# Telaprevir versus untreated Mycobacterium tuberculosis: culture supernatant proteins

The cell-free culture medium of Mycobacterium tuberculosis (strain HKBS1) exposed to telaprevir was compared with that of untreated cultures by label-free LC-MS/MS. Telaprevir is a peptidomimetic inhibitor of the hepatitis C virus NS3/4A protease, tested here for effects on the bacterium.

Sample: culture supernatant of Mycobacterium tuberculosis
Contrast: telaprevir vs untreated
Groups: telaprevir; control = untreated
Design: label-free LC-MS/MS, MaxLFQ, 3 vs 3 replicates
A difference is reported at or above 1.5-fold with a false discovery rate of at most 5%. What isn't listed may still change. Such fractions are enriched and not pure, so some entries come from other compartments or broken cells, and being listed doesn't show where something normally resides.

Of 726 proteins tested, 3 were higher and 1 lower in “telaprevir” than in “control”.

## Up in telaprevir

| symbol | name | fold | consistent replicates | q |
| --- | --- | --- | --- | --- |
| Rv3269 | Conserved protein | 1.9x | 3/3 | 0.01 |
| mpt64 | Immunogenic protein MPT64 | 1.7x | 3/3 | 0.01 |
| Rv3161c | Possible dioxygenase | 1.6x | 3/3 | 0.03 |

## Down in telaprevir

| gene name | protein | fold | consistent replicates | q |
| --- | --- | --- | --- | --- |
| cysO | Sulfur carrier protein CysO | 3.5x | 3/3 | 0.01 |

Few proteins pass the significance test. The secreted antigen MPT64 is higher, and the sulfur carrier protein CysO, which is involved in cysteine biosynthesis, is lower.